hexb – Beta-hexosaminidase in Xenopus tropicalis

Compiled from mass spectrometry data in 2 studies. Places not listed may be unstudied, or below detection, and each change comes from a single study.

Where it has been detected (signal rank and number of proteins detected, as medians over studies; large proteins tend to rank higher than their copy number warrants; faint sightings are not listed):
- embryo	rank 200 of 1900 (1 study)
- toe tip	rank 700 of 2300 (1 study)
- toe tip with claw	rank 730 of 2100 (1 study)
- back skin	rank 880 of 2100 (1 study)